**Glycine max LOC100815230, 3-hydroxyisobutyryl-CoA hydrolase**

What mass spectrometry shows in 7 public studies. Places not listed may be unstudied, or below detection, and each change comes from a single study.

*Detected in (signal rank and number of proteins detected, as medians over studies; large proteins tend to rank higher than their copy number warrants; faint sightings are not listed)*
- seed [no. 560 of 3500 (1 study)]
- root [no. 770 of 5500 (1 study)]
- radicle [no. 760 of 3100 (1 study)]
- tofu [no. 620 of 1300 (1 study)]
- miso (microbial community with Glycine max) [no. 690 of 1200 (1 study)]
- alternative protein food [no. 1700 of 4300 (1 study)]
- leaf [no. 1700 of 4500 (2 studies, 1300 to 2200)]